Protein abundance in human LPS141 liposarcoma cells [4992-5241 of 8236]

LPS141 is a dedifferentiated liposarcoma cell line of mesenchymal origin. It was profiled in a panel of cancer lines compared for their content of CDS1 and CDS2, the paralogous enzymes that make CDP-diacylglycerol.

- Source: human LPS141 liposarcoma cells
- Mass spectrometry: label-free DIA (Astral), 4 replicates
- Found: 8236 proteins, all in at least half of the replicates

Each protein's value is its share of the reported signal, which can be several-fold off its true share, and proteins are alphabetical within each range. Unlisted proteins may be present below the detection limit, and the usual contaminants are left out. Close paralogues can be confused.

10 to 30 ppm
gene	protein_id
ACSF3	Q4G176
ACSS2	Q9NR19
ADAMTS1	Q9UHI8
AFF1	P51825
AFTPH	Q6ULP2
AKAP10	O43572
ALDH1L2	Q3SY69
ANTXR2	P58335
AP1G2	O75843
APAF1	O14727
APEX2	Q9UBZ4
ARG2	P78540
ARSB	P15848
ASPM	Q8IZT6
ATP6V0A2	Q9Y487
BABAM1	Q9NWV8
BAD	Q92934
BIN3	Q9NQY0
BLOC1S4	Q9NUP1
BRD1	O95696
C15orf39	Q6ZRI6
C18orf21	Q32NC0
CA12	O43570
CARMIL1	Q5VZK9
CARNMT1	Q8N4J0
CDK10	Q15131
CDK5RAP1	Q96SZ6
CDKN3	Q16667
CENPE	Q02224
CEP85	Q6P2H3
CHTF8	P0CG13
CIAO2B	Q9Y3D0
CKAP2L	Q8IYA6
CLDND1	Q9NY35
CLN5	O75503
COG1	Q8WTW3
COX19	Q49B96
CYFIP2	Q96F07
DCBLD2	Q96PD2
DERL2	Q9GZP9
DGKA	P23743
DIS3L2	Q8IYB7
DNM1	Q05193
DPH2	Q9BQC3
DYRK1A	Q13627
EEF1AKMT4/EEF1AKMT4-ECE2	P0DPD7
EHHADH	Q08426
ENDOD1	O94919
ERCC1	P07992
EXOC6	Q8TAG9
EXTL2	Q9UBQ6
EYA3	Q99504
FARS2	O95363
FBXL3	Q9UKT7
FBXO30	Q8TB52
FER	P16591
FIGNL1	Q6PIW4
GLE1	Q53GS7
GMEB1	Q9Y692
GPAT4	Q86UL3
GPATCH1	Q9BRR8
GRPEL2	Q8TAA5
GSTM4	Q03013
GUSB	P08236
HEATR5B	Q9P2D3
HERC2	O95714
HSPB8	Q9UJY1
IBA57	Q5T440
IFRD1	O00458
IRF2BPL	Q9H1B7
ITK	Q08881
KBTBD2	Q8IY47
KCTD5	Q9NXV2
KIRREL1	Q96J84
KLHL9/KLHL13	Q9P2J3
LIMD2	Q9BT23
LMBRD2	Q68DH5
MCM8	Q9UJA3
MED19	A0JLT2
METTL26	Q96S19
MFN1	Q8IWA4
MSH3	P20585
MT-ND5	P03915
MTMR1	Q13613
MYADM	Q96S97
NARS2	Q96I59
NCOA6	Q14686
NPTXR	O95502
NRDE2	Q9H7Z3
NRGN	Q92686
NUDT16	Q96DE0
PAAT	Q9H8K7
PCIF1	Q9H4Z3
PDRG1	Q9NUG6
PHF2	O75151
PHF23	Q9BUL5
PIBF1	Q8WXW3
PIK3C3	Q8NEB9
PIP4P1	Q86T03
PLCB1	Q9NQ66
POLR3F	Q9H1D9
PPP1R21	Q6ZMI0
PRAF2	O60831
PSRC1	Q6PGN9
PTGR3	Q8N4Q0
PTS	Q03393
PWWP2A	Q96N64
RAB39A	Q14964
RANBP10	Q6VN20
REEP4	Q9H6H4
RIOX1	Q9H6W3
RNASEH2C	Q8TDP1
RPP38	P78345
RSRC2	Q7L4I2
SCML2	Q9UQR0
SDSL	Q96GA7
SEPHS2	Q99611
SETX	Q7Z333
SHOC2	Q9UQ13
SKA1	Q96BD8
SLC25A19	Q9HC21
SLC30A5	Q8TAD4
SLC39A1	Q9NY26
SLC9A6	Q92581
SMARCAL1	Q9NZC9
SNUPN	O95149
SPINDOC	Q9BUA3
SRGAP1	Q7Z6B7
SRR	Q9GZT4
STRIP1	Q5VSL9
SUZ12	Q15022
SYT1	P21579
TAF1	P21675
TBC1D17	Q9HA65
TBC1D24	Q9ULP9
TBCEL	Q5QJ74
TEAD1	P28347
TGS1	Q96RS0
TIMM22	Q9Y584
TMED8	Q6PL24
TMEM115	Q12893
TMEM245	Q9H330
TNIK	Q9UKE5
TOP3B	O95985
TP53BP2	Q13625
TRIM11	Q96F44
TRRAP	Q9Y4A5
TSR3	Q9UJK0
TTC19	Q6DKK2
TTK	P33981
UBE2G1	P62253
UBL7	Q96S82
UHRF2	Q96PU4
UPF3B	Q9BZI7
VPS26C	O14972
WASF1	Q92558
WDCP	Q9H6R7
WDR20	Q8TBZ3
WDR37	Q9Y2I8
WDR73	Q6P4I2
WDR83	Q9BRX9
XXYLT1	Q8NBI6
ZDHHC5	Q9C0B5
ZFP36L2	P47974
ZFYVE19	Q96K21
ZNF217	O75362
ZNF280C	Q8ND82
ZNF281	Q9Y2X9
ZNF609	O15014
ZNFX1	Q9P2E3
ZRSR2	Q15696

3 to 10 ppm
gene	protein_id
AGPAT3	Q9NRZ7
ANAPC4	Q9UJX5
ARL15	Q9NXU5
ARL6	Q9H0F7
ATP11C	Q8NB49
BRAP	Q7Z569
C1orf52	Q8N6N3
CD274	Q9NZQ7
CENPH	Q9H3R5
CEP78	Q5JTW2
CISD3	P0C7P0
CLMN	Q96JQ2
COL4A1	P02462
COMMD5	Q9GZQ3
DNAJC21	Q5F1R6
DOCK5	Q9H7D0
ELAVL2	Q12926
EPN2	O95208
ERO1B	Q86YB8
EXD2	Q9NVH0
FMNL3	Q8IVF7
FSAF1	Q8NDD1
GDF5	P43026
HAUS3	Q68CZ6
HPS6	Q86YV9
HSCB	Q8IWL3
HSPA12A	O43301
ITPR2	Q14571
KIAA0930	Q6ICG6
MAFF	Q9ULX9
MBOAT2	Q6ZWT7
MIER1	Q8N108
MPHOSPH8	Q99549
MSTO1	Q9BUK6
MTO1	Q9Y2Z2
NAGA	P17050
NFATC2IP	Q8NCF5
NOS1AP	O75052
NSL1	Q96IY1
NVL	O15381
ORC1	Q13415
PARG	Q86W56
PBXIP1	Q96AQ6
PCGF6	Q9BYE7
PHF10	Q8WUB8
PLAU	P00749
PLAUR	Q03405
POLR3E	Q9NVU0
PPP1R14A	Q96A00
PPP3CB	P16298
PRKD1	Q15139
PRORP	O15091
PTCD1	O75127
RAB11FIP1	Q6WKZ4
RBSN	Q9H1K0
RECQL5	O94762
RNASEH1	O60930
RNPC3	Q96LT9
SLC11A2	P49281
SLC25A16	P16260
SLC4A10	Q6U841
SMAD3	P84022
SPEN	Q96T58
SQOR	Q9Y6N5
TARS2	Q9BW92
TAX1BP1	Q86VP1
TCEAL1	Q15170
TFAP4	Q01664
TK2	O00142
TLE5	Q08117
TMEM165	Q9HC07
TMEM35B	Q8NCS4
TMPPE	Q6ZT21
TPRKB	Q9Y3C4
TRADD	Q15628
TSC2	P49815
TTC5	Q8N0Z6
VPS39	Q96JC1
VSNL1	P62760